Title: Homo sapiens TUBB4A, Tubulin beta-4A chain (entries 1 to 231 of 695)

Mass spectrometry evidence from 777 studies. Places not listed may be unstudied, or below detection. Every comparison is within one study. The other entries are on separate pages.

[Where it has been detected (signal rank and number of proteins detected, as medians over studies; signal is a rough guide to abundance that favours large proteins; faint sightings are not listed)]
amygdala	rank 4 of 1700 (1 study)
middle temporal gyrus	rank 6 of 3200 (1 study)
sensorimotor cortex	rank 6 of 3200 (1 study)
brain parenchyma	rank 3 of 570 (1 study)
Purkinje cells	rank 8 of 3400 (1 study)
occipital cortex	rank 12 of 3800 (1 study)
temporal lobe	rank 12 of 3800 (1 study)
brain organoids (Homo sapiens with Oropouche virus)	rank 15 of 5200 (1 study)
cerebellum	rank 14 of 3500 (4 studies, 2 to 210)
HFFF2 cells (Homo sapiens with Human betaherpesvirus 5)	rank 20 of 6800 (1 study)
substantia nigra	rank 14 of 3200 (4 studies, 8 to 120)
parietal cortex	rank 17 of 3700 (1 study)
CHLA-266 cells	rank 15 of 2700 (1 study)
brain	rank 18 of 3800 (7 studies, 10 to 170)
HFFF2 cells	rank 26 of 6700 (1 study)
myotubes	rank 25 of 4800 (1 study)
pluripotent stem cell-derived neurons	rank 25 of 4100 (1 study)
white matter	rank 21 of 2000 (6 studies, 6 to 57)
adrenal gland	rank 38 of 6300 (3 studies, 15 to 77)
A375R cells	rank 37 of 5600 (1 study)
temporal cortex	rank 36 of 4800 (2 studies, 25 to 46)
premotor cortex	rank 32 of 3700 (1 study)
endometrium	rank 34 of 4000 (1 study)
medulla oblongata	rank 30 of 2900 (1 study)
bile duct	rank 38 of 4600 (1 study)
EBC-1 cells	rank 50 of 7100 (1 study)
differentiated neural progenitor cells	rank 48 of 5900 (1 study)
MCF7-TR cells	rank 40 of 3100 (1 study)
skeletal muscle organoids	rank 22 of 920 (1 study)
olfactory bulb	rank 39 of 2700 (1 study)
colon cancer cells	rank 61 of 6100 (1 study)
C-33 A cells	rank 30 of 1400 (1 study)
CA1 region of hippocampus	rank 62 of 5300 (1 study)
hippocampus	rank 56 of 4100 (4 studies, 27 to 74)
breast tumor	rank 60 of 4600 (5 studies, 12 to 4000)
entorhinal cortex	rank 63 of 4800 (1 study)
frontal cortex	rank 54 of 3500 (6 studies, 14 to 240)
endothelial cells	rank 30 of 1000 (1 study)
SiHa cells	rank 37 of 1400 (1 study)
dorsolateral prefrontal cortex	rank 54 of 2800 (1 study)
perirhinal cortex	rank 74 of 4900 (1 study)
trigeminal ganglion	rank 51 of 2300 (1 study)
intrahepatic cholangiocarcinoma cell lines	rank 57 of 2700 (1 study)
OVCAR-8 cells	rank 91 of 6000 (1 study)
dentate gyrus	rank 83 of 4900 (1 study)
high-grade glioma	rank 71 of 3500 (2 studies, 31 to 110)
lung fibroblasts on scaffold	rank 26 of 390 (1 study)
motor cortex	rank 73 of 3000 (1 study)
cerebral arteries	rank 28 of 430 (1 study)
naive pluripotent stem cells	rank 100 of 4300 (1 study)
AMO-1 cells	rank 110 of 5300 (1 study)
cardiac organoids	rank 100 of 3900 (1 study)
HMC3 cells	rank 150 of 8200 (1 study)
HEL cells	rank 120 of 5500 (1 study)
KGN cells	rank 120 of 4200 (2 studies, 49 to 180)
iPSC-derived neurons	rank 150 of 6800 (6 studies, 110 to 670)
HEK293 Flp-In cells	rank 180 of 8400 (1 study)
head and neck squamous cell carcinoma tumor	rank 190 of 9200 (1 study)
anterior lens capsule	rank 150 of 5500 (1 study)
ovary	rank 120 of 3600 (2 studies, 77 to 170)
myocardium	rank 110 of 2800 (1 study)
cerebral cortex	rank 150 of 4600 (6 studies, 17 to 220)
glioblastoma tumor	rank 120 of 3100 (1 study)
Flp-In 293 cells	rank 200 of 7700 (1 study)
prefrontal cortex	rank 93 of 1600 (3 studies, 49 to 200)
appendix	rank 110 of 2000 (1 study)
HMy2.C1R cells	rank 220 of 7700 (1 study)
gingival fibroblasts (Homo sapiens with Human alphaherpesvirus 1)	rank 190 of 5200 (1 study)
HCC827 cells	rank 180 of 4500 (2 studies, 86 to 270)
hESC-derived organoids	rank 230 of 7200 (1 study)
LPS141 cells	rank 220 of 6600 (1 study)
OCI cells	rank 150 of 2900 (1 study)
blastocyst	rank 210 of 5800 (1 study)
tonsil	rank 130 of 2200 (1 study)
placenta	rank 140 of 2500 (1 study)
tumor interstitial fluid	rank 130 of 2200 (1 study)
retina	rank 180 of 4100 (2 studies, 14 to 350)
SK-N-SH cells	rank 170 of 3300 (1 study)
patient-derived tumoroids	rank 240 of 6600 (1 study)
trophectoderm-like cells	rank 290 of 8600 (1 study)
spinal cord	rank 90 of 820 (1 study)
retinal pigment epithelium	rank 270 of 7100 (1 study)
SK-N-SH cells (Homo sapiens with West Nile virus)	rank 180 of 3200 (1 study)
SK-N-SH cells (Homo sapiens with Japanese encephalitis virus)	rank 190 of 3200 (1 study)
articular chondrocytes	rank 290 of 7200 (1 study)
subplate	rank 99 of 830 (1 study)
iPSC-derived dopaminergic neurons	rank 320 of 8800 (1 study)
cerebellar cortex	rank 120 of 1100 (2 studies, 25 to 210)
EGI-1 cells	rank 270 of 5800 (1 study)
interventricular septum	rank 260 of 5400 (1 study)
brain capillary	rank 72 of 390 (1 study)
seminal vesicle	rank 160 of 1800 (1 study)
HSC-6 cells	rank 230 of 3200 (1 study)
glioblastoma	rank 220 of 2900 (6 studies, 94 to 1500)
aortic smooth muscle cells	rank 300 of 5300 (1 study)
anus	rank 210 of 2600 (1 study)
frontal lobe	rank 240 of 3000 (1 study)
thyroid	rank 220 of 2200 (1 study)
HK-2 cells	rank 340 of 4600 (2 studies, 130 to 550)
UPMD2 cells	rank 290 of 3200 (1 study)
choroid plexus organoids	rank 410 of 6300 (1 study)
keratinocytes	rank 340 of 4400 (2 studies, 84 to 600)
medulloblastoma	rank 460 of 7700 (2 studies, 110 to 810)
cerebral organoids	rank 390 of 5400 (9 studies, middle half 350 to 1300)
MAST109 cells	rank 500 of 8700 (1 study)
BE(2)-C cells	rank 400 of 5400 (2 studies, 200 to 610)
cortical neurons	rank 260 of 2200 (1 study)
glioma stem cells	rank 530 of 8500 (2 studies, 5 to 1100)
umbilical vein endothelial cells	rank 440 of 5600 (4 studies, 69 to 3100)
KCNR cells	rank 570 of 8700 (1 study)
meninges	rank 310 of 2400 (1 study)
Mast97 cells	rank 590 of 8700 (1 study)
bone marrow mesenchymal stem cells	rank 400 of 4000 (1 study)
SCaBER cells	rank 470 of 5400 (1 study)
UPMM2 cells	rank 350 of 3000 (1 study)
MNT-1 cells	rank 490 of 5800 (2 studies, 180 to 790)
SW1463 cells	rank 600 of 8600 (1 study)
H1299 cells	rank 560 of 7300 (3 studies, 35 to 2600)
cortical organoids	rank 460 of 4800 (5 studies, 120 to 2000)
cerebellar white matter	rank 200 of 890 (1 study)
cholangiocytes	rank 580 of 7500 (1 study)
iPSC-derived cortical neurons	rank 500 of 5500 (2 studies, 390 to 610)
induced neurons	rank 520 of 5900 (5 studies, 71 to 3700)
nucleus pulposus	rank 75 of 120 (1 study)
uterosacral ligament	rank 210 of 870 (1 study)
iPSC-derived neural stem cells	rank 280 of 1500 (1 study)
iPSC-derived retinal pigment epithelium	rank 640 of 7600 (1 study)
iPSC-derived neural stem cells (Homo sapiens with Zika virus)	rank 290 of 1500 (1 study)
SK-HEP-1 cells	rank 450 of 3600 (1 study)
UPMM3 cells	rank 440 of 3200 (1 study)
fibroblasts	rank 520 of 4700 (2 studies, 58 to 990)
adrenal medulla	rank 380 of 2400 (1 study)
granulosa cells	rank 500 of 4000 (4 studies, 350 to 740)
SCC-25 cells	rank 460 of 3300 (1 study)
QH cells	rank 480 of 3500 (1 study)
iPSC-derived neural stem cells (Homo sapiens with Dengue virus)	rank 320 of 1500 (1 study)
iPSC-derived midbrain dopaminergic neurons	rank 690 of 6800 (2 studies, 310 to 1100)
skin tumor	rank 190 of 530 (1 study)
monocyte-derived macrophages	rank 630 of 5100 (4 studies, 70 to 2700)
follicular fluid	rank 280 of 980 (1 study)
striatum	rank 260 of 840 (1 study)
MCF10A cells	rank 660 of 5200 (4 studies, 130 to 1200)
SIG-M5 cells	rank 700 of 5800 (1 study)
medulloblastoma tumor	rank 830 of 8300 (1 study)
SH-SY5Y cells	rank 770 of 7000 (13 studies, middle half 570 to 1300)
heart	rank 540 of 3500 (4 studies, 280 to 1700)
Caki-1 cells	rank 320 of 1200 (1 study)
skin organoid epidermis	rank 770 of 7100 (1 study)
PSN1 cells	rank 890 of 8900 (1 study)
T-ALL cells	rank 660 of 4800 (2 studies, 230 to 1100)
SU-DIPGXIII cells	rank 490 of 2600 (1 study)
A549-ACE2 cells (Homo sapiens with Severe acute respiratory syndrome-related coronavirus)	rank 730 of 5700 (1 study)
alveolar type 2 epithelial cells	rank 500 of 2600 (1 study)
iPSC-derived skeletal muscle cells	rank 340 of 1200 (1 study)
NCI-H1650 cells	rank 580 of 3300 (1 study)
sural nerve	rank 310 of 920 (1 study)
bone marrow plasma cells	rank 640 of 3900 (1 study)
tear fluid	rank 570 of 3100 (3 studies, 110 to 1500)
dorsal subventricular zone	rank 290 of 770 (1 study)
midbrain organoids	rank 700 of 4400 (2 studies, 180 to 1200)
RCC4 cells	rank 860 of 6300 (1 study)
92-1 cells	rank 600 of 2900 (1 study)
Kasumi-1 cells	rank 780 of 5000 (2 studies, 37 to 1500)
ERα-CALUX cells	rank 760 of 4700 (1 study)
Huh1 cells	rank 860 of 5900 (2 studies, 29 to 1700)
RPMI 8226 cells	rank 450 of 1600 (1 study)
peripheral nerve	rank 250 of 450 (1 study)
spleen	rank 680 of 3200 (1 study)
skeletal muscle	rank 560 of 2200 (5 studies, 410 to 1400)
induced hepatocytes	rank 940 of 5900 (1 study)
TIG-3 cells	rank 1000 of 6700 (1 study)
kidney perfusate	rank 220 of 310 (1 study)
infrarenal aorta	rank 600 of 2300 (1 study)
SK-MEL-239 cells	rank 860 of 4700 (1 study)
liver metastasis	rank 1100 of 7000 (1 study)
lens	rank 380 of 880 (2 studies, 94 to 660)
NCI-H838 cells	rank 720 of 3100 (1 study)
hepatic progenitor cells	rank 740 of 3400 (1 study)
melanoma	rank 1000 of 6100 (2 studies, 130 to 1900)
primary hepatocytes	rank 970 of 5400 (2 studies, 940 to 1000)
iPSC-derived cardiomyocytes	rank 1000 of 6100 (4 studies, 38 to 4300)
iris	rank 700 of 2800 (1 study)
pancreatic cancer cell lines	rank 790 of 3500 (1 study)
MM1 cells	rank 1000 of 5900 (3 studies, 78 to 2100)
lymph node perfusate	rank 520 of 1500 (1 study)
NB1 cells	rank 1200 of 8300 (2 studies, 49 to 2400)
right ventricle myocardium	rank 700 of 2600 (1 study)
vestibular schwannoma	rank 320 of 530 (1 study)
umbilical artery	rank 310 of 500 (1 study)
RPE1 cells	rank 570 of 1700 (2 studies, 180 to 960)
MEG-01 cells	rank 1200 of 7300 (2 studies, 57 to 2300)
testis	rank 880 of 3900 (2 studies, 300 to 1500)
left ventricle	rank 1100 of 5500 (2 studies, 440 to 1700)
MUTZ-3 cells	rank 950 of 4200 (1 study)
lung adenocarcinoma cells	rank 1200 of 7100 (2 studies, 1000 to 1500)
cortical plate	rank 750 of 2600 (1 study)
JeKo-1 cells	rank 1100 of 5500 (1 study)
THP-1 macrophages	rank 950 of 4100 (4 studies, 70 to 1900)
Ishikawa cells	rank 940 of 3900 (1 study)
placental villi	rank 860 of 3200 (1 study)
PC-3 cells	rank 1100 of 5200 (9 studies, middle half 580 to 1900)
iPSC-derived cardiac cells	rank 1300 of 6800 (1 study)
blood neutrophils	rank 980 of 4100 (3 studies, 78 to 1000)
DKFZ-BT66 cells	rank 1200 of 5700 (1 study)
HPDE cells	rank 770 of 2500 (1 study)
MIA PaCa-2 cells	rank 1100 of 5000 (10 studies, middle half 360 to 2400)
U251 cells	rank 1300 of 6600 (2 studies)
HEK293T cells (Homo sapiens with Severe acute respiratory syndrome coronavirus 2)	rank 1200 of 5200 (1 study)
U2OS cells	rank 1100 of 5000 (8 studies, middle half 780 to 1800)
placental villi (Homo sapiens with Zika virus)	rank 910 of 3200 (1 study)
THP-1 cells (Homo sapiens with Semliki Forest virus)	rank 1100 of 4900 (1 study)
MD55A3 cells	rank 1400 of 7700 (1 study)
Huh7 xenograft tumor (Homo sapiens with Mus musculus)	rank 1100 of 4400 (1 study)
craniopharyngioma	rank 980 of 3600 (1 study)
SK-MEL-28 cells	rank 1400 of 7000 (2 studies, 340 to 2400)
placenta barrier model	rank 1400 of 7000 (1 study)
MCF-7 cells	rank 1100 of 4200 (13 studies, middle half 230 to 2000)
iPS cells	rank 1400 of 7100 (2 studies, 330 to 2500)
diffuse intrinsic pontine glioma cells	rank 870 of 2600 (1 study)
HEK293T cells	rank 1200 of 5300 (37 studies, middle half 440 to 2300)
A2780 cells	rank 1500 of 7600 (2 studies, 940 to 2000)
colorectal tumor	rank 1300 of 6100 (3 studies, 950 to 2200)
neural progenitor cells	rank 1500 of 7300 (3 studies, 960 to 4700)
MM6 cells	rank 1300 of 5900 (1 study)
ACH-3P cells	rank 890 of 2600 (1 study)
Ewing sarcoma xenograft tumors (Homo sapiens with Mus musculus)	rank 1300 of 5600 (1 study)
PANC-1 and stellate cell co-culture	rank 790 of 2000 (1 study)
cardiac microtissue	rank 1000 of 3300 (1 study)
glioblastoma stem cells	rank 1000 of 3400 (1 study)
HBEC3-KT cells	rank 1200 of 4600 (1 study)
SNU-475 cells	rank 580 of 1000 (1 study)